Title: SYTL4, Synaptotagmin-like protein 4, Homo sapiens

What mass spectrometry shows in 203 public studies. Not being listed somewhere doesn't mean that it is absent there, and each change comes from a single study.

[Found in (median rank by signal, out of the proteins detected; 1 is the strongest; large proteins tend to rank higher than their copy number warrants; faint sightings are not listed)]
- lung microvascular endothelial cells | no. 250 of 4600 (1 study)
- platelets | no. 230 of 3100 (7 studies, 190 to 740)
- blood platelets | no. 190 of 1900 (3 studies, 160 to 490)
- blood serum | no. 280 of 1300 (1 study)
- peripheral blood mononuclear cells | no. 860 of 6300 (3 studies, 290 to 1200)
- red blood cells | no. 340 of 550 (1 study)
- perirhinal cortex | no. 1200 of 4900 (1 study)
- CA1 region of hippocampus | no. 1400 of 5300 (1 study)
- thrombus | no. 700 of 1200 (1 study)
- paraganglioma | no. 1400 of 3500 (1 study)
- KG-1a cells | no. 1800 of 6000 (1 study)
- craniopharyngioma | no. 1400 of 3600 (1 study)
- Hs 578T cells | no. 1800 of 5500 (1 study)
- MCF7 and T47D cells | no. 2200 of 7400 (1 study)
- hippocampus | no. 1800 of 4700 (2 studies, 1200 to 2300)
- SK-N-BE(2) cells | no. 1900 of 5600 (1 study)
- TEX cells | no. 2200 of 6800 (1 study)
- prostate cancer organoids | no. 2200 of 7100 (1 study)
- bone marrow plasma cells | no. 2000 of 5900 (1 study)
- HCCLM3 cells | no. 2000 of 5800 (1 study)
- pheochromocytoma cells | no. 1600 of 3600 (1 study)
- NCI-H1975 cells | no. 2400 of 7900 (1 study)
- semen | no. 1200 of 1800 (1 study)
- D283 Med cells | no. 2800 of 9600 (1 study)
- HPAF-II cells | no. 2000 of 4900 (1 study)
- cholangiocytes | no. 2500 of 7500 (1 study)
- HEK293A cells | no. 2000 of 4400 (1 study)
- spleen | no. 1700 of 3200 (1 study)
- BT-549 cells | no. 2100 of 4800 (1 study)
- SK-N-BE(2) cells (Homo sapiens with Human alphaherpesvirus 3) | no. 2400 of 5600 (1 study)
- endothelial colony forming cells | no. 3000 of 8300 (1 study)
- pericytes | no. 2700 of 6500 (1 study)
- sperm | no. 2300 of 5000 (4 studies, 1100 to 4700)
- BT-20 cells | no. 3000 of 8100 (1 study)
- dermal microvascular endothelial cells | no. 2700 of 6500 (1 study)
- liver | no. 2800 of 6500 (2 studies, 1900 to 3800)
- K029A cells | no. 2900 of 6600 (1 study)
- CD34+ hematopoietic stem/progenitor cells | no. 3000 of 7000 (1 study)
- MDA-MB-468 cells | no. 3400 of 8800 (2 studies, 3100 to 3600)
- brain | no. 2900 of 6300 (1 study)
- occipital artery | no. 2400 of 4200 (1 study)
- HT-1080 cells | no. 2900 of 6100 (2 studies, 1200 to 4500)
- pericytes (Homo sapiens with Human immunodeficiency virus 1 with Severe acute respiratory syndrome coronavirus 2) | no. 3000 of 6500 (1 study)
- pericytes (Homo sapiens with Severe acute respiratory syndrome coronavirus 2) | no. 3000 of 6500 (1 study)
- blood | no. 2200 of 3400 (1 study)
- fibroblasts | no. 3400 of 7600 (1 study)
- skin-derived mast cells | no. 2500 of 4100 (1 study)
- Mast97 cells | no. 3700 of 8700 (1 study)
- LS180 cells | no. 4100 of 11000 (1 study)
- kidney endothelial cells | no. 3700 of 8500 (1 study)
- mammary epithelial and breast cancer cell lines | no. 2600 of 4300 (1 study)
- dermal lymphatic endothelial cells | no. 2800 of 4600 (1 study)
- Huh7 cells | no. 3500 of 7400 (3 studies, 1000 to 5800)
- placenta barrier model | no. 3500 of 7000 (1 study)
- colon goblet cells | no. 3400 of 6800 (1 study)
- hepatocytes | no. 3000 of 5200 (2 studies, 2500 to 3500)
- renal proximal tubular epithelial cells (Homo sapiens with BK polyomavirus) | no. 3700 of 7500 (1 study)
- mammary xenograft tumor (Homo sapiens with Mus musculus) | no. 3800 of 8100 (1 study)
- aortic endothelial cells | no. 3400 of 6100 (2 studies, 1600 to 5200)
- HUVEC-CS cells | no. 3300 of 5900 (1 study)
- HAP1 cells | no. 3800 of 7900 (4 studies, 3600 to 5700)
- mobilized peripheral blood CD34+ cells | no. 3900 of 8300 (1 study)
- LNCaP AI cells | no. 3600 of 6700 (1 study)
- mesenchymal stem cells | no. 3600 of 6900 (2 studies, 2600 to 4600)
- MCF-7 cells | no. 3700 of 7400 (9 studies, middle half 3500 to 5100)
- pelvis | no. 3200 of 5400 (1 study)
- umbilical vein endothelial cells | no. 3400 of 5900 (3 studies, 1600 to 3900)
- HaCaT cells (Homo sapiens with Human alphaherpesvirus 1) | no. 3300 of 5800 (1 study)
- KCNR cells | no. 4100 of 8700 (1 study)
- renal proximal tubular epithelial cells | no. 3800 of 7500 (1 study)
- cancer cell lines | no. 3600 of 6600 (1 study)
- cancer-associated fibroblasts | no. 3500 of 6400 (1 study)
- HFFF-TERT fibroblasts (Homo sapiens with human cytomegalovirus) | no. 3400 of 5800 (1 study)
- intestinal organoid monolayers (Homo sapiens with microbial community) | no. 3600 of 6300 (1 study)
- HEK293 cells | no. 4200 of 9000 (4 studies, 2900 to 5400)
- lung endothelial cells | no. 4100 of 8500 (1 study)
- SH-SY5Y cells | no. 4100 of 8600 (2 studies, 2800 to 5500)
- MAST109 cells | no. 4200 of 8700 (1 study)
- 1321N1 cells | no. 4700 of 11000 (1 study)
- NCI-H2030 cells | no. 3600 of 6200 (1 study)
- brain endothelial cells | no. 4300 of 8500 (1 study)
- LX-2 cells | no. 4000 of 7300 (2 studies, 3700 to 4300)
- SK-MEL-28 cells | no. 4900 of 11000 (1 study)
- metastatic pancreatic ductal adenocarcinoma tumor | no. 3900 of 7000 (1 study)
- SK-MEL-2 cells | no. 4300 of 8000 (1 study)
- giant cell tumor of bone cells | no. 4000 of 7000 (1 study)
- vertebra | no. 3600 of 5700 (1 study)
- liver endothelial cells | no. 4500 of 8400 (1 study)
- T47D cells | no. 3700 of 5800 (2 studies, 2700 to 4800)
- exocrine pancreas parenchyma | no. 3800 of 5900 (1 study)
- transplanted colon organoids | no. 4000 of 6700 (1 study)
- HUVEC | no. 4300 of 7500 (4 studies, 3300 to 5000)
- liver sinusoidal endothelial cells | no. 4100 of 6800 (1 study)
- HFFF-TERT fibroblasts (Homo sapiens with Human betaherpesvirus 5) | no. 4100 of 7000 (2 studies, 3900 to 4400)
- KBM-7 cells | no. 4300 of 7500 (1 study)
- osteoblasts | no. 4200 of 7100 (1 study)
- glioma stem cells | no. 4200 of 7000 (1 study)
- colon organoids | no. 4400 of 7400 (1 study)
- LPS141 cells | no. 4100 of 6600 (1 study)
- pancreas | no. 4000 of 6200 (1 study)
- enteroids | no. 4000 of 6300 (1 study)
- luminal progenitor cells | no. 3900 of 5800 (1 study)
- blood outgrowth endothelial cells | no. 4700 of 8300 (1 study)
- BT-474 cells | no. 4400 of 7300 (2 studies, 2600 to 6200)
- LM2 cells | no. 4400 of 7400 (1 study)
- white matter | no. 4300 of 6900 (1 study)
- organotypic epidermis | no. 4200 of 6700 (1 study)
- HEK293T cells | no. 4800 of 8500 (4 studies, 2000 to 6300)
- MDA-MB-231 cells | no. 4400 of 7000 (9 studies, middle half 3900 to 4500)
- urothelial cells (Homo sapiens with BK polyomavirus) | no. 4700 of 7500 (1 study)
- SET-2 cells | no. 4100 of 5900 (1 study)
- K562 cells | no. 4700 of 7600 (4 studies, 4300 to 5200)
- cardiac endothelial cells | no. 5000 of 8400 (1 study)
- HFFF2 cells (Homo sapiens with Human betaherpesvirus 5) | no. 4500 of 6800 (1 study)
- lung tumor | no. 4500 of 6800 (2 studies, 4300 to 4800)
- Calu-3 cells (Homo sapiens with Severe acute respiratory syndrome coronavirus 2) | no. 4700 of 7400 (1 study)
- COR-L24 cells | no. 5100 of 8500 (1 study)
- urothelial cells | no. 4800 of 7500 (1 study)
- NCI-H660 cells | no. 5400 of 9500 (1 study)
- PC-3 cells | no. 5200 of 9000 (1 study)
- SUM159PT cells | no. 4800 of 7200 (1 study)
- Ishikawa cells | no. 4700 of 6800 (1 study)
- U2OS cells | no. 5500 of 9000 (2 studies, 5000 to 5900)
- A549 cells | no. 5200 of 8200 (3 studies, 5100 to 5500)
- HaCaT cells | no. 5300 of 8400 (3 studies, 3300 to 5800)
- HCT116 cells | no. 6000 of 11000 (1 study)
- KYSE-270 cells | no. 5300 of 8300 (1 study)
- WM239A cells | no. 4900 of 7200 (1 study)
- 1BR3-hTERT cells | no. 5000 of 7400 (1 study)
- LNCaP cells | no. 5500 of 8800 (1 study)
- U-87 MG cells | no. 5100 of 7400 (1 study)
- SU.86.86 cells | no. 5400 of 7900 (1 study)
- ARPE-19 cells | no. 5600 of 8300 (1 study)
- PSN1 cells | no. 5800 of 8900 (1 study)
- prefrontal cortex | no. 5700 of 8500 (1 study)

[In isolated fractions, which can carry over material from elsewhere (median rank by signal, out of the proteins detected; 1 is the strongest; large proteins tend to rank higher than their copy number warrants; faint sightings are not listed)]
- seminal plasma, extracellular vesicles | no. 52 of 2200 (1 study)
- neuroblastoma xenograft, plasma membrane | no. 340 of 4400 (1 study)
- platelets, extracellular vesicles | no. 160 of 810 (1 study)
- blood plasma, extracellular vesicles | no. 350 of 2500 (3 studies, 210 to 360)
- platelets, secretome | no. 310 of 1900 (1 study)
- A549 cells, late endosomes (Homo sapiens with Influenza A virus) | no. 780 of 7200 (1 study)
- LAPC-4 cells, extracellular vesicles | no. 890 of 5600 (1 study)
- K562 cells, lysosomes | no. 840 of 3700 (1 study)
- NB-EBC1 cells, plasma membrane | no. 1100 of 5000 (1 study)
- K562 cells, lysosomal insoluble fraction | no. 890 of 3600 (1 study)
- A549 cells, early endosomes (Homo sapiens with Influenza A virus) | no. 1400 of 7400 (1 study)

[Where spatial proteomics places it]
- plasma membrane | U2OS cells, SGBS preadipocytes, THP-1 cells

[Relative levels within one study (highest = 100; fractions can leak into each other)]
- autonomic ganglia cancer cell lines 100, urinary tract cancer cells 87, pleura cancer cell lines 70, biliary tract cancer cell lines 59, down to soft tissue cancer cell lines 16
- hCMEC/D3 cells plasma membrane 100, hCMEC/D3 cells crude membranes 62, HBMEC/ciB cells plasma membrane 37, HBMEC/ciB cells crude membranes 25
- HCC70 cells 100, HCC1954 cells 83, MCF7 cells 75, SK-BR-3 cells 60, down to BT-549 cells 28
- MCF7 cells 100, HCC1419 cells 65, HCC1143 cells 56, BT-20 cells 50, down to MDA-MB-157 cells 25
- MDA-MB-468 cells 100, SUM185PE cells 83, MDA-MB-453 cells 69, HCC1937 cells 65, down to BT-549 cells 46
- hepatocytes 100, liver sinusoidal endothelial cells 20, hepatic stellate cells 3
- KG-1a cells 100, SET-2 cells 17, Mono-Mac-6 cells 12
- SK-N-AS cells 100, HEK293T cells 53
- stromal vascular fraction 100
- SNU-387 cells 100, PH5CH hepatocytes 23, HuH-1 cells 16, HLE cells 9
- NCI-H1975 cells 100, MCF7 cells 57, NCI-H2030 cells 38, SK-MEL-2 cells 33, down to A431 cells 17

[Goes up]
- term vs second trimester gestation [extracellular vesicles isolated from human amniotic fluid]: 2.1x (n=6)
- osteogenic induction for 14 days vs growth medium (day 0), mock control cells [human ASC/TERT1 adipose-derived mesenchymal stem cells carrying an empty vector]: 1.7x (n=3)
- osteogenic induction for 14 days vs growth medium (day 0), control shRNA cells [human ASC/TERT1 adipose-derived mesenchymal stem cells carrying a control shRNA vector]: 1.7x (n=3)
- differentiated cells vs stem cells [differentiated epithelial cells of human colon organoids grown in vitro vs stem cells of human colon organoids grown in vitro]: 1.7x (n=3)
- goblet cells vs stem cells [goblet cells of human colon organoids grown in vitro vs stem cells of human colon organoids grown in vitro]: 1.6x (n=3)
- FBL knockdown vs scrambled control, 48 h [cultured human cells]: 1.5x (n=3)
- FBL knockdown vs scrambled control, 96 h [cultured human cells]: 1.8x (n=3)
- STM METTL3 inhibitor vs DMSO [cultured human cells]: 1.6x (n=4)
- polychromatophilic stage vs late basophilic stage [FACS-sorted erythroid cells from in vitro differentiation of human CD34+ hematopoietic stem and progenitor cells]: 1.6x (n=4)
- neoplastic parenchyma vs histologically healthy acinar parenchyma [microdissected parenchymal regions of pancreas from pancreatic ductal adenocarcinoma patients]: 2.4x (n=9)
- YRDC knockdown vs control knockdown, both in high threonine medium [human GSC456 glioblastoma stem cells]: 1.6x (n=4)
- TM9SF2 knockdown vs non-targeting shRNA control [human H460 lung cancer cells]: 1.9x (n=3)
- AOX expression in COX6B1 knockout vs COX6B1 knockout [human HEK293 cells]: 1.6x (n=3)
- PHLDA1 silencing vs control shRNA [human IMR-32 neuroblastoma cells stably transduced with shRNA lentivirus]: 4.9x (n=5)
- day 1 vs day 0 of neuronal differentiation [H9 human embryonic stem cells differentiating into induced neurons by NGN2 induction]: 4.8x (n=2)
- day 2 vs day 0 of neuronal differentiation [H9 human embryonic stem cells differentiating into induced neurons by NGN2 induction]: 6.2x (n=2)
- day 4 vs day 0 of neuronal differentiation [H9 human embryonic stem cells differentiating into induced neurons by NGN2 induction]: 2.4x (n=2)
- day 6 vs day 0 of neuronal differentiation [H9 human embryonic stem cells differentiating into induced neurons by NGN2 induction]: 2.1x (n=2); this study has 3 more such comparisons
- iPSC-derived endothelial cells (day 21) vs undifferentiated iPSCs [human iPSC-derived endothelial cells vs human induced pluripotent stem cells]: quantified only in iEC (n=3)
- pitavastatin (24 h) vs DMSO, in LacZ-expressing cells [chronically BRAF-inhibitor adapted human K029A melanoma cells]: 1.3x (n=3)
- MYLIP knockdown vs non-targeting control [lysosomes isolated by Lyso-IP from human K562 CRISPRi cells (total lysosomal extract)]: 2.4x (n=3)
- imatinib-resistant ImR vs parental K562, both drug-free [human K562 chronic myeloid leukemia cells and their imatinib-resistant derivative ImR]: 2.7x (n=4)
- STARD7 shRNA knockdown vs control shRNA [human MCF7 breast cancer cells]: 2.1x (n=3)
- radioresistant vs parental (radiosensitive) [human MDA-MB-231 triple-negative breast cancer cells]: 3.7x (n=3)
- 48 h after enzymatic dissociation vs undissociated monolayer [human induced pluripotent stem cell-derived retinal pigment epithelium monolayers]: 1.6x (n=3)
- differentiated vs undifferentiated, wild type [human SH-SY5Y neuroblastoma cells]: 6.9x (n=3)
- 2% DMSO vs N2B27 medium without DMSO [human naive pluripotent stem cells differentiated in 2D culture toward trophectoderm]: 1.9x
- temozolomide for 6 days vs untreated [human U251 glioblastoma cells under continuous temozolomide treatment]: 1.9x (n=5)
- reconditioning with whole blood vs decellularized [tissue-engineered human veins]: 3.7x (n=15)

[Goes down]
- 1% O2 vs 20% O2 for 7 days [primary human coronary artery endothelial cells cultured for 7 days]: 2.3x (n=5)
- CB039 (24 h) vs DMSO [human HCT-116 colon cancer cells]: 2.3x (n=4)
- MARCHF6 knockout vs non-targeting control [human HEK293T cells]: 1.4x (n=3)
- DMAG-17 (3 days) vs untreated [proliferative early-passage human IMR90 lung fibroblasts]: 1.7x (n=3)
- replicative senescence vs proliferative cells [human IMR90 lung fibroblasts]: 1.9x (n=4)
- chronic BRAF-inhibitor resistant vs parental, both DMSO-treated [human K029A melanoma cells]: 2.2x (n=3)
- JNJ-64619178 plus indisulam (96 h) vs DMSO [human PSN1 pancreatic cancer cells]: 1.9x (n=8)
- 12 h after enzymatic dissociation vs undissociated monolayer [human induced pluripotent stem cell-derived retinal pigment epithelium monolayers]: 5.9x (n=3)
- differentiation for 10 days vs undifferentiated, wild type [human SH-SY5Y neuroblastoma cells]: 1.7x (n=3)
- CPSF6 knockdown vs non-silencing control, both at 37 °C [human U-2 OS osteosarcoma cells]: 1.6x (n=4)
- 32 °C vs 37 °C in non-silencing control cells [human U-2 OS osteosarcoma cells]: quantified only in control 37 °C (n=4)
- fibroid vs myometrium [uterine fibroid tissue from women undergoing surgery vs uterine myometrium tissue from women undergoing surgery for uterine fibroids]: 1.3x (n=39)
- etoposide-resistant WERI-ETOR vs parental WERI-RB1 [human WERI-RB1 retinoblastoma cells]: 1.5x (n=5)

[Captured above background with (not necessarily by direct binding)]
- wild-type KRAS PhastID pull-down vs no-bait control [PhastID proximity-labeling streptavidin pull-downs from human A549 cells]: 120x (n=3)
- KRAS G12C PhastID pull-down vs no-bait control [PhastID proximity-labeling streptavidin pull-downs from human A549 cells]: 45x (n=3)
- KRAS G12D PhastID pull-down vs no-bait control [PhastID proximity-labeling streptavidin pull-downs from human A549 cells]: 27x (n=3)
- CD9-TurboID vs cytosolic TurboID, 30 min biotin [streptavidin pull-downs of biotinylated proteins from CD9-knockout human A549 lung epithelial cells]: 7.4x (n=3)
- CD9-TurboID vs cytosolic TurboID, 60 min biotin [streptavidin pull-downs of biotinylated proteins from CD9-knockout human A549 lung epithelial cells]: 9.7x (n=3)
- CD9-TurboID vs cytosolic TurboID, 240 min biotin [streptavidin pull-downs of biotinylated proteins from CD9-knockout human A549 lung epithelial cells]: 7.4x (n=3)
- C-terminally tagged ULK1 proximity labeling vs HA-miniTURBO-GFP [miniTURBO proximity-labeling pull-downs from human cells stably expressing HA-miniTURBO constructs]: 2x (n=3)
- C-terminally tagged ATG13 proximity labeling vs HA-miniTURBO-GFP [miniTURBO proximity-labeling pull-downs from human cells stably expressing HA-miniTURBO constructs]: 2.2x (n=3)
- TurboID-PARP7 pull-down vs parental cells without TurboID [streptavidin pull-downs of biotinylated proteins from human HAP1 cells]: quantified only in TurboID-PARP7 (n=3)
- EPHB6-BirA*-FLAG pull-down vs YFP-BirA*-FLAG control [streptavidin pull-downs from human Flp-In T-REx HEK293 cells expressing BirA* fusion proteins, treated with tetracycline and biotin]: quantified only in EPHB6 bait (n=3)
- TurboID-CFTR WT pull-down vs non-transfected cells [streptavidin pull-downs of biotinylated proteins from human HEK293 cells]: quantified only in TurboID-CFTR WT (n=4)
- HA-miniTurboID-DPP9 pull-down vs DPP9 knockout cells without bait [streptavidin pull-downs of biotinylated proteins from human HEK293 DPP9 knockout Flp-In T-REx cells]: quantified only in mTB-DPP9 bait (n=3)
- TurboID-TMEM192 vs cytosolic TurboID-NES, both after starvation and replenishment [streptavidin pull-downs of biotinylated proteins from human Flp-In T-REx 293 cells expressing TurboID fusions]: 3.7x (n=3)
- miniTurbo-CSNK1G1 (30 min biotin) vs miniTurbo-V5 alone (60 min biotin) [streptavidin pull-downs from human HEK293T cells]: quantified only in CK1γ1 bait (n=3)
- miniTurbo-CSNK1G2 (30 min biotin) vs miniTurbo-V5 alone (60 min biotin) [streptavidin pull-downs from human HEK293T cells]: quantified only in CK1γ2 bait (n=3)
- miniTurbo-CSNK1G3 (30 min biotin) vs miniTurbo-V5 alone (60 min biotin) [streptavidin pull-downs from human HEK293T cells]: quantified only in CK1γ3 bait (n=3)
- TRMT112-BirA* pull-down vs BirA* alone [BioID streptavidin pull-downs from human HEK293T cells]: quantified only in TRMT112 WT (n=5)
- EPHA2-BirA*-FLAG BioID vs YFP-BirA*-FLAG control [streptavidin pull-downs from human HEK293 T-REx cells expressing BirA*-FLAG fusions, induced with tetracycline and treated with biotin]: quantified only in EPHA2 BioID (n=3)
- IFNAR1-TurboID vs Lyn11-GFP-TurboID, no IFN-α2 [streptavidin pull-downs of biotinylated proteins from human MRC-5/hTERT lung fibroblasts expressing TurboID fusions]: 4.4x (n=2)
- IFNAR1-TurboID vs Lyn11-GFP-TurboID, both with IFN-α2 for 20 min [streptavidin pull-downs of biotinylated proteins from human MRC-5/hTERT lung fibroblasts expressing TurboID fusions]: 2.5x (n=3)
- IFNAR1-TurboID vs Lyn11-GFP-TurboID, both with IFN-α2 for 60 min [streptavidin pull-downs of biotinylated proteins from human MRC-5/hTERT lung fibroblasts expressing TurboID fusions]: 3.5x (n=3)
- Rab27a-APEX2 pull-down vs NES-APEX2 pull-down [streptavidin pull-downs of biotinylated proteins from human umbilical vein endothelial cells (HUVEC)]: 11x (n=3)
- Rab3b-APEX2 pull-down vs NES-APEX2 pull-down [streptavidin pull-downs of biotinylated proteins from human umbilical vein endothelial cells (HUVEC)]: 17x (n=3)

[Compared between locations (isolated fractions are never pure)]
- late vs early endosomes, infected without amphotericin B [Homo sapiens A549 cells]: 2.1x higher (n=3)
- HBMEC/ciB vs hCMEC/D3 plasma membrane [Homo sapiens plasma membrane]: 2.6x lower (n=3)
- hepatic stellate cells vs hepatocytes [Homo sapiens]: 16x lower (n=3)
- HUVECs vs iPSCs [Homo sapiens]: quantified only in HUVEC (n=3)
- skull vs pelvis [Homo sapiens]: 2.1x lower (n=15)
- extracellular vesicles vs whole cell lysate [Homo sapiens trophectoderm stem cells]: quantified only in EVs (n=6)

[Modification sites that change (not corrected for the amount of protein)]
- K473 acetylation (Q96C24): HDAC3 knockout with catalytically inactive HDAC3 vs wild type [human HAP1 cells]: 1.7x lower (n=3)
- S11 phosphorylation (Q96C24): copanlisib plus subasumstat (24 h) vs vehicle control (24 h) [human pancreatic ductal adenocarcinoma cells]: 1.8x higher (n=3)
- S193 phosphorylation (Q96C24): CRP-XL (10 µg/ml, 5 min) vs resting [washed blood platelets from healthy adult volunteers]: 2.8x higher (n=5)
- S201 phosphorylation (Q96C24): DYRK1B-SFB overexpression (doxycycline, 36 h) vs DYRK1B control line [human RPE1 epithelial cells]: 1.5x higher (n=2)
- S204 phosphorylation (Q96C24): cisplatin for 24 h vs untreated, V5-CT45 cells [human OVCAR5 ovarian cancer cells]: 2.3x higher (n=4)
- S217 phosphorylation (Q96C24): CRP-XL (10 µg/ml, 5 min) vs resting [washed blood platelets from healthy adult volunteers]: 1.5x higher (n=5)
- S221 phosphorylation (Q96C24): CRP-XL (10 µg/ml, 5 min) vs resting [washed blood platelets from healthy adult volunteers]: 8.3x higher (n=5)
- S221 phosphorylation (Q96C24): 10% serum (10 min) vs untreated [human HaCaT cells]: 4.1x higher (n=4)
- S221 phosphorylation (Q96C24): copanlisib plus subasumstat (24 h) vs vehicle control (24 h) [human pancreatic ductal adenocarcinoma cells]: 2.6x higher (n=3)
- S221 phosphorylation (Q96C24): okadaic acid vs untreated [human retinal pigment epithelial cells]: 1.3x lower (n=3)
- S274 phosphorylation (Q96C24): Salmonella infection (30 min) vs uninfected [human HCT116 cells]: 1.5x higher (n=3)
- S289 phosphorylation (Q96C24): cisplatin for 24 h vs untreated, V5 control cells [human OVCAR5 ovarian cancer cells]: 1.7x lower (n=4)
- S289 phosphorylation (Q96C24): cisplatin for 24 h vs untreated, V5-CT45 cells [human OVCAR5 ovarian cancer cells]: 1.6x lower (n=4)
- S294 phosphorylation (Q96C24): CRP-XL (10 µg/ml, 5 min) vs resting [washed blood platelets from healthy adult volunteers]: 1.5x lower (n=5)
- S485 phosphorylation (Q96C24): DYRK1B-SFB overexpression (doxycycline, 36 h) vs DYRK1B control line [human RPE1 epithelial cells]: 1.4x higher (n=2)
- S488 phosphorylation (Q96C24): Salmonella infection (30 min) vs uninfected [human HCT116 cells]: 1.8x higher (n=3)
- S488 phosphorylation (Q96C24): Salmonella infection (2 h) vs uninfected [human HCT116 cells]: 2.1x higher (n=3)
- S488 phosphorylation (Q96C24): 10% serum (10 min) vs untreated [human ML-1 cells]: 2.3x higher (n=4)
- S520 phosphorylation (Q96C24): CRP-XL (10 µg/ml, 5 min) vs resting [washed blood platelets from healthy adult volunteers]: 4.5x higher (n=5)
- S74 phosphorylation (Q96C24): 10% serum (10 min) vs untreated [human cardiac myocytes (HCM) in culture]: 3.7x lower (n=4)